**Macaca fascicularis PPP2R5E Serine/threonine-protein phosphatase 2A 56 kDa regulatory subunit**

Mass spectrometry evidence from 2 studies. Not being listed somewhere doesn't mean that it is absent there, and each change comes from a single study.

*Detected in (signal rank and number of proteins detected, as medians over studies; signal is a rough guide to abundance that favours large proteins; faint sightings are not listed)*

  cerebral cortex	no. 1000 of 5300 (1 study)
  spinal cord	no. 1600 of 5200 (1 study)

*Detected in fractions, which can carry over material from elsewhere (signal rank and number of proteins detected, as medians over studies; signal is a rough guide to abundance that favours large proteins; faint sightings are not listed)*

  cerebral cortex, synaptosomes	no. 1400 of 7900 (1 study)